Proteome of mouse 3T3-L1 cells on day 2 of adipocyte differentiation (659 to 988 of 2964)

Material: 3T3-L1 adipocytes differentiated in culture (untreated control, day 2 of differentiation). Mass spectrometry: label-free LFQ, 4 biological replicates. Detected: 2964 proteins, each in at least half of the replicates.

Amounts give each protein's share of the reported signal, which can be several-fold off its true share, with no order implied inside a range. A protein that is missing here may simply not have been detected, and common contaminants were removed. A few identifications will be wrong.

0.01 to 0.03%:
Abce1 (ATP-binding cassette sub-family E member 1); Abhd14b (Putative protein-lysine deacylase ABHD14B); Abi1 (Abl interactor 1); Acadsb (Short/branched chain specific acyl-CoA dehydrogenase, mitochondrial); Acadvl (Very long-chain specific acyl-CoA dehydrogenase, mitochondrial); Acot7 (Cytosolic acyl coenzyme A thioester hydrolase); Actl6a (Actin-like protein 6A); Actr1b (Beta-centractin); Add3 (Gamma-adducin); Adh1 (Alcohol dehydrogenase 1); Ahsa1 (Activator of 90 kDa heat shock protein ATPase homolog 1); Aimp1 (Aminoacyl tRNA synthase complex-interacting multifunctional protein 1); Aimp2 (Aminoacyl tRNA synthase complex-interacting multifunctional protein 2); Ak1 (Adenylate kinase isoenzyme 1); Akr1b8 (Aldose reductase-related protein 2); Aldh18a1 (Delta-1-pyrroline-5-carboxylate synthase); Aldh1l2 (Mitochondrial 10-formyltetrahydrofolate dehydrogenase); Aldh6a1 (Methylmalonate-semialdehyde/malonate-semialdehyde dehydrogenase [acylating], mitochondrial); Aldh9a1 (4-trimethylaminobutyraldehyde dehydrogenase).
Anxa7 (Annexin A7); Ap1b1 (AP-1 complex subunit beta-1); Ap2a2 (AP-2 complex subunit alpha-2); Ap2b1 (AP-2 complex subunit beta); Ap3d1 (AP-3 complex subunit delta-1); Apex1 (DNA repair nuclease/redox regulator APEX1); Api5 (Apoptosis inhibitor 5); Arf6 (ADP-ribosylation factor 6); Arfgap3 (ADP-ribosylation factor GTPase-activating protein 3); Arhgap1 (Rho GTPase-activating protein 1); Arpc1b (Actin-related protein 2/3 complex subunit 1B); Arpc5 (Actin-related protein 2/3 complex subunit 5); Arpp19/Ensa (cAMP-regulated phosphoprotein 19); Arsa (Arylsulfatase A); Arsb (Arylsulfatase B); Asah1 (Acid ceramidase); Asph (Aspartyl/asparaginyl beta-hydroxylase); Atl3 (Atlastin-3); Atp5mg (ATP synthase F(0) complex subunit g, mitochondrial).
Atp6v0a1 (V-type proton ATPase 116 kDa subunit a 1); Atp6v1h (V-type proton ATPase subunit H); Basp1 (Brain acid soluble protein 1); Bid (BH3-interacting domain death agonist); Bin1 (Myc box-dependent-interacting protein 1); Bzw1 (eIF5-mimic protein 2); C1qbp (Complement component 1 Q subcomponent-binding protein, mitochondrial); Cad (Multifunctional protein CAD); Camk2d (Calcium/calmodulin-dependent protein kinase type II subunit delta); Capns1 (Calpain small subunit 1); Caprin1 (Caprin-1); Carhsp1 (Calcium-regulated heat stable protein 1); Cast (Calpastatin); Cav2 (Caveolin-2); Cavin3 (Caveolae-associated protein 3); Cbr1 (Carbonyl reductase [NADPH] 1); Cbr3 (Carbonyl reductase [NADPH] 3); Cd44 (CD44 antigen); Cd47 (Leukocyte surface antigen CD47).
Cdc37 (Hsp90 co-chaperone Cdc37); Ciao2b (Cytosolic iron-sulfur assembly component 2B); Clca3a1 (Calcium-activated chloride channel regulator 3A-1); Cmpk1 (UMP-CMP kinase); Col5a1 (Collagen alpha-1(V) chain); Colgalt1 (Procollagen galactosyltransferase 1); Cope (Coatomer subunit epsilon); Cops3 (COP9 signalosome complex subunit 3); Cops4 (COP9 signalosome complex subunit 4); Cops6 (COP9 signalosome complex subunit 6); Coro1c (Coronin-1C); Cpne1 (Copine-1); Cryz (Quinone oxidoreductase); Csnk2a1 (Casein kinase II subunit alpha); Ctnnd1 (Catenin delta-1); Cttn (Src substrate cortactin); Cuta (Protein CutA); Cyc1 (Cytochrome c1, heme protein, mitochondrial); Dad1 (Dolichyl-diphosphooligosaccharide--protein glycosyltransferase subunit DAD1).
Dars1 (Aspartate--tRNA ligase, cytoplasmic); Dctn2 (Dynactin subunit 2); Ddah2 (Putative hydrolase DDAH2); Ddb1 (DNA damage-binding protein 1); Ddx1 (ATP-dependent RNA helicase DDX1); Ddx17 (Probable ATP-dependent RNA helicase DDX17); Ddx6 (Probable ATP-dependent RNA helicase DDX6); Dhx9 (ATP-dependent RNA helicase A); Dlat (Dihydrolipoyllysine-residue acetyltransferase component of pyruvate dehydrogenase complex, mitochondrial); Dnajb11 (DnaJ homolog subfamily B member 11); Dnm1 (Dynamin-1); Dock7 (Dedicator of cytokinesis protein 7); Dpep1 (Dipeptidase 1); Dpp3 (Dipeptidyl peptidase 3); Dpp7 (Dipeptidyl peptidase 2); Dync1li2 (Cytoplasmic dynein 1 light intermediate chain 2); Dynll1 (Dynein light chain 1, cytoplasmic); Dynll2 (Dynein light chain 2, cytoplasmic); Eci1 (Enoyl-CoA delta isomerase 1, mitochondrial).
Eif1a (Eukaryotic translation initiation factor 1A); Eif2s2 (Eukaryotic translation initiation factor 2 subunit 2); Eif3a (Eukaryotic translation initiation factor 3 subunit A); Eif3b (Eukaryotic translation initiation factor 3 subunit B); Eif3c (Eukaryotic translation initiation factor 3 subunit C); Eif3d (Eukaryotic translation initiation factor 3 subunit D); Eif3f (Eukaryotic translation initiation factor 3 subunit F); Eif3i (Eukaryotic translation initiation factor 3 subunit I); Eif3k (Eukaryotic translation initiation factor 3 subunit K); Eif3l (Eukaryotic translation initiation factor 3 subunit L); Eif4e (Eukaryotic translation initiation factor 4E); Eif4g1 (Eukaryotic translation initiation factor 4 gamma 1); Eif6 (Eukaryotic translation initiation factor 6); Elob (Elongin-B); Eloc (Elongin-C); Emilin1 (EMILIN-1); Epdr1 (Mammalian ependymin-related protein 1); Ero1a (ERO1-like protein alpha); Etf1 (Eukaryotic peptide chain release factor subunit 1).
Fah (Fumarylacetoacetase); Fam114a1 (Protein Noxp20); Fam162a (Protein FAM162A); Farsb (Phenylalanine--tRNA ligase beta subunit); Fh (Fumarate hydratase, mitochondrial); Fkbp3 (Peptidyl-prolyl cis-trans isomerase FKBP3); Fkbp4 (Peptidyl-prolyl cis-trans isomerase FKBP4); Flot1 (Flotillin-1); Fubp3 (Far upstream element (FUSE) binding protein 3); G3bp1 (Ras GTPase-activating protein-binding protein 1); Galk1 (Galactokinase); Gart (Trifunctional purine biosynthetic protein adenosine-3); Gba1 (Lysosomal acid glucosylceramidase); Gcc2 (GRIP and coiled-coil domain-containing protein 2); Gdi1 (Rab GDP dissociation inhibitor alpha); Get3 (ATPase GET3); Gfpt1 (Glutamine--fructose-6-phosphate aminotransferase [isomerizing] 1); Gla (Alpha-galactosidase A); Glrx (Glutaredoxin-1).
Glrx3 (Glutaredoxin-3); Gls (Glutaminase kidney isoform, mitochondrial); Gmfb (Glia maturation factor beta); Gnao1 (Guanine nucleotide-binding protein G(o) subunit alpha); Golga3 (Golgin subfamily A member 3); Gpc1 (Glypican-1); Grpel1 (GrpE protein homolog 1, mitochondrial); Gsr (Glutathione reductase, mitochondrial); Gstm2 (Glutathione S-transferase Mu 2); Hadh (Hydroxyacyl-coenzyme A dehydrogenase, mitochondrial); Hebp1 (Heme-binding protein 1); Hexa (Beta-hexosaminidase subunit alpha); Hk1 (Hexokinase-1); Hmgcs1 (Hydroxymethylglutaryl-CoA synthase, cytoplasmic); Hnrnpa1 (Heterogeneous nuclear ribonucleoprotein A1); Hnrnpdl (Heterogeneous nuclear ribonucleoprotein D-like); Hnrnph2 (Heterogeneous nuclear ribonucleoprotein H2); Hnrnpll (Heterogeneous nuclear ribonucleoprotein L-like); Hnrnpr (Heterogeneous nuclear ribonucleoprotein Q).
Hsd17b12 (Very-long-chain 3-oxoacyl-CoA reductase); Hspg2 (Basement membrane-specific heparan sulfate proteoglycan core protein); Iars1 (Isoleucine--tRNA ligase, cytoplasmic); Iars2 (Isoleucine--tRNA ligase, mitochondrial); Idh3a (Isocitrate dehydrogenase [NAD] subunit alpha, mitochondrial); Ifi204 (Interferon-activable protein 204); Ifi211 (Interferon-activable protein 211); Igf2bp2 (Insulin-like growth factor 2 mRNA-binding protein 2); Ilf2 (Interleukin enhancer-binding factor 2); Impa1 (Inositol monophosphatase 1); Inf2 (Inverted formin-2); Ipo5 (Importin-5); Jpt1 (Jupiter microtubule associated homolog 1); Kpna2 (Importin subunit alpha-1); Kpna3 (Importin subunit alpha-4); Lamb1 (Laminin subunit beta-1); Lamtor5 (Ragulator complex protein LAMTOR5); Lap3 (Cytosol aminopeptidase); Lars1 (Leucine--tRNA ligase, cytoplasmic).
Ldhb (L-lactate dehydrogenase B chain); Lef1 (Lymphoid enhancer-binding factor 1); Letm1 (Mitochondrial proton/calcium exchanger protein); Lgals3bp (Galectin-3-binding protein); Lima1 (LIM domain and actin-binding protein 1); Lin7c (Protein lin-7 homolog C); Lman1 (Protein ERGIC-53); Lpp (Lipoma-preferred partner homolog); Lrpprc (Leucine-rich PPR motif-containing protein, mitochondrial); Lsm2 (U6 snRNA-associated Sm-like protein LSm2); Lsm3 (U6 snRNA-associated Sm-like protein LSm3); Lsm4 (U6 snRNA-associated Sm-like protein LSm4); Lsm5 (U6 snRNA-associated Sm-like protein LSm5); Magoh/Magohb (Protein mago nashi homolog); Man2b2 (Epididymis-specific alpha-mannosidase); Manf (Mesencephalic astrocyte-derived neurotrophic factor); Matr3 (Matrin-3); Metap1 (Methionine aminopeptidase 1); Metap2 (Methionine aminopeptidase 2).
Mmp2 (72 kDa type IV collagenase); Mob1a/Mob1b (MOB kinase activator 1A); Mrpl11 (Large ribosomal subunit protein uL11m); Mthfd1 (C-1-tetrahydrofolate synthase, cytoplasmic); Mthfd2 (Bifunctional methylenetetrahydrofolate dehydrogenase/cyclohydrolase, mitochondrial); Mvp (Major vault protein); Myg1 (MYG1 exonuclease); Naglu (Alpha-N-acetylglucosaminidase); Nampt (Nicotinamide phosphoribosyltransferase); Nans (N-acetylneuraminate-9-phosphate synthase); Ncam1 (Neural cell adhesion molecule 1); Ncstn (Nicastrin); Ndufa13 (NADH dehydrogenase [ubiquinone] 1 alpha subcomplex subunit 13); Ndufa4 (Cytochrome c oxidase subunit NDUFA4); Ndufa8 (NADH dehydrogenase [ubiquinone] 1 alpha subcomplex subunit 8); Ndufa9 (NADH dehydrogenase [ubiquinone] 1 alpha subcomplex subunit 9, mitochondrial); Ndufs1 (NADH-ubiquinone oxidoreductase 75 kDa subunit, mitochondrial); Ndufv2 (NADH dehydrogenase [ubiquinone] flavoprotein 2, mitochondrial); Nenf (Neudesin).
Niban1 (Protein Niban 1); Nnt (NAD(P) transhydrogenase, mitochondrial); Nop2 (28S rRNA (cytosine-C(5))-methyltransferase); Nop56 (Nucleolar protein 56); Nop58 (Nucleolar protein 58); Npepps (Puromycin-sensitive aminopeptidase); Ogdh (2-oxoglutarate dehydrogenase complex component E1); Ostf1 (Osteoclast-stimulating factor 1); Pcca (Propionyl-CoA carboxylase alpha chain, mitochondrial); Pcmt1 (Protein-L-isoaspartate(D-aspartate) O-methyltransferase); Pdap1 (28 kDa heat- and acid-stable phosphoprotein); Pdcd5 (Programmed cell death protein 5); Pdhb (Pyruvate dehydrogenase E1 component subunit beta, mitochondrial); Pdlim1 (PDZ and LIM domain protein 1); Pdlim5 (PDZ and LIM domain protein 5); Pds5b (Sister chromatid cohesion protein PDS5 homolog B); Pgm1 (Phosphoglucomutase-1); Pgrmc2 (Membrane-associated progesterone receptor component 2); Pip4p2 (Type 2 phosphatidylinositol 4,5-bisphosphate 4-phosphatase).
Pitrm1 (Presequence protease, mitochondrial); Pla2g15 (Lysosomal phospholipase A and acyltransferase); Pmpca (Mitochondrial-processing peptidase subunit alpha); Ppa1 (Inorganic pyrophosphatase); Ppm1a (Protein phosphatase 1A); Ppp1cc (Serine/threonine-protein phosphatase PP1-gamma catalytic subunit); Ppp1r2 (Protein phosphatase inhibitor 2); Ppp2ca (Serine/threonine-protein phosphatase 2A catalytic subunit alpha isoform); Prkar1a (cAMP-dependent protein kinase type I-alpha regulatory subunit); Prkar2b (cAMP-dependent protein kinase type II-beta regulatory subunit); Prps2 (Ribose-phosphate pyrophosphokinase 2); Psma2 (Proteasome subunit alpha type-2); Psma3 (Proteasome subunit alpha type-3); Psmb4 (Proteasome subunit beta type-4); Psmb5 (Proteasome subunit beta type-5); Psmb6 (Proteasome subunit beta type-6); Psmc1 (26S proteasome regulatory subunit 4); Psmc2 (26S proteasome regulatory subunit 7); Psmc4 (26S proteasome regulatory subunit 6B).
Psmd1 (26S proteasome non-ATPase regulatory subunit 1); Psmd12 (26S proteasome non-ATPase regulatory subunit 12); Psmd13 (26S proteasome non-ATPase regulatory subunit 13); Psmd14 (26S proteasome non-ATPase regulatory subunit 14); Psmd5 (26S proteasome non-ATPase regulatory subunit 5); Psmd6 (26S proteasome non-ATPase regulatory subunit 6); Psmd7 (26S proteasome non-ATPase regulatory subunit 7); Ptrh2 (Peptidyl-tRNA hydrolase 2, mitochondrial); Rab10 (Ras-related protein Rab-10); Rab18 (Ras-related protein Rab-18); Rasa3 (Ras GTPase-activating protein 3); Rbbp4 (Histone-binding protein RBBP4); Rbbp7 (Histone-binding protein RBBP7); Rbm19 (Probable RNA-binding protein 19); Rbm39 (RNA-binding protein 39); Rcc2 (Protein RCC2); Rdx (Radixin); Rpl31 (Large ribosomal subunit protein eL31); Rtcb (RNA-splicing ligase RtcB homolog).
Sbds (Ribosome maturation protein SBDS); Scarb2 (Lysosome membrane protein 2); Scfd1 (Sec1 family domain-containing protein 1); Sdcbp (Syntenin-1); Sdha (Succinate dehydrogenase [ubiquinone] flavoprotein subunit, mitochondrial); Sec23a (Protein transport protein Sec23A); Set (Protein SET); Setd5 (Histone-lysine N-methyltransferase SETD5); Sf3b3 (Splicing factor 3B subunit 3); Sfxn3 (Sideroflexin-3); Sgpl1 (Sphingosine-1-phosphate lyase 1); Sh3bgrl (Adapter Sh3bgrl); Skp1 (S-phase kinase-associated protein 1); Slc1a5 (Neutral amino acid transporter B(0)); Slc25a12 (Electrogenic aspartate/glutamate antiporter SLC25A12, mitochondrial); Slc25a24 (Mitochondrial adenyl nucleotide antiporter SLC25A24); Slc25a3 (Solute carrier family 25 member 3); Snrpb/Snrpn (Small nuclear ribonucleoprotein-associated protein B); Snrpd2 (Small nuclear ribonucleoprotein Sm D2).
Snrpe (Small nuclear ribonucleoprotein E); Snx2 (Sorting nexin-2); Snx3 (Sorting nexin-3); Snx5 (Sorting nexin-5); Snx6 (Sorting nexin-6); Spr (Sepiapterin reductase); Sri (Sorcin); Srsf1 (Serine/arginine-rich splicing factor 1); Srsf6 (Serine/arginine-rich splicing factor 6); Srsf7 (Serine/arginine-rich splicing factor 7); Steap3 (Metalloreductase STEAP3); Stmn1 (Stathmin); Sub1 (Activated RNA polymerase II transcriptional coactivator p15); Sucla2 (Succinate--CoA ligase [ADP-forming] subunit beta, mitochondrial); Suclg1 (Succinate--CoA ligase [ADP/GDP-forming] subunit alpha, mitochondrial); Surf4 (Surfeit locus protein 4); Tardbp (TAR DNA-binding protein 43); Tax1bp3 (Tax1-binding protein 3); Tcea1 (Transcription elongation factor A protein 1).
Tecr (Very-long-chain enoyl-CoA reductase); Tfg (TFG protein); Tmed7 (Transmembrane emp24 domain-containing protein 7); Tmed9 (Transmembrane emp24 domain-containing protein 9); Tnpo2 (Transportin-2); Tra2b (Transformer-2 protein homolog beta); Tsn (Translin); Tsr1 (Pre-rRNA-processing protein TSR1 homolog); Twf1 (Twinfilin-1); Txndc12 (Thioredoxin domain-containing protein 12); Txnl1 (Thioredoxin-like protein 1); Uba2 (SUMO-activating enzyme subunit 2); Ubap2l (Ubiquitin-associated protein 2-like); Ube2i (SUMO-conjugating enzyme UBC9); Ube2m (NEDD8-conjugating enzyme Ubc12); Ube2v1/Ube2v2 (Ubiquitin-conjugating enzyme E2 variant 1); Uqcrfs1 (Cytochrome b-c1 complex subunit Rieske, mitochondrial); Uso1 (General vesicular transport factor p115); Usp14 (Ubiquitin carboxyl-terminal hydrolase 14).
Vapa (Vesicle-associated membrane protein-associated protein A); Vapb (Vesicle-associated membrane protein-associated protein B); Vars1 (Valine--tRNA ligase); Vps26a (Vacuolar protein sorting-associated protein 26A); Xpo1 (Exportin-1); Yars1 (Tyrosine--tRNA ligase, cytoplasmic); Ykt6 (Synaptobrevin homolog YKT6).